Tb927.11.2260 Eukaryotic translation initiation factor 4E-1, Trypanosoma brucei

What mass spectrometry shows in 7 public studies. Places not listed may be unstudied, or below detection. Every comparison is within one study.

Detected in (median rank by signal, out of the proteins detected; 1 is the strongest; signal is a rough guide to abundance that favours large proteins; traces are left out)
cultured cells | rank 940 of 3700 (4 studies, 830 to 1400)
bloodstream form | rank 1100 of 3900 (1 study)

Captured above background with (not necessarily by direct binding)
PABP1-TurboID pull-down vs untagged wild-type control, in streptavidin pull-downs of biotinylated proteins from Trypanosoma brucei bloodstream-form cells: quantified only in PABP1 bait (n=3)
ALPH1-TurboID (endogenous) vs parental cells without TurboID, in streptavidin pull-downs from procyclic Trypanosoma brucei cells: quantified only in ALPH1 endogenous (n=2)